# ylmE, Pyridoxal phosphate homeostasis protein in Bacillus subtilis

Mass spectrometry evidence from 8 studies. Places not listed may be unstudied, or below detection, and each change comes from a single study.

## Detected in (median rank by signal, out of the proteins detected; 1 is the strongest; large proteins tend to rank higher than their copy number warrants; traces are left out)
spores and germinating cells [rank 700 of 1500 (1 study)]
pellicle biofilm [rank 1000 of 2500 (1 study)]
cultured cells [rank 830 of 1700 (6 studies, 400 to 940)]

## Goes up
pellicle biofilm of Bacillus subtilis NCIB 3610 | 20 h vs 8 h of biofilm growth | 1.6× (n=3)
pellicle biofilm of Bacillus subtilis NCIB 3610 | 32 h vs 8 h of biofilm growth | 1.6× (n=3)

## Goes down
Bacillus subtilis PY79 cells with clean deletion of rsbRA-rsbS and all other stressosome components | 3% ethanol (60 min) vs untreated, in stressosome deletion strain | 1.6× (n=3)
Bacillus subtilis PY79 cells with stop codons in rsbRA and rsbS and deletion of other stressosome components | 3% ethanol (60 min) vs untreated, in rsbRA/rsbS stop-codon strain | 1.8× (n=3)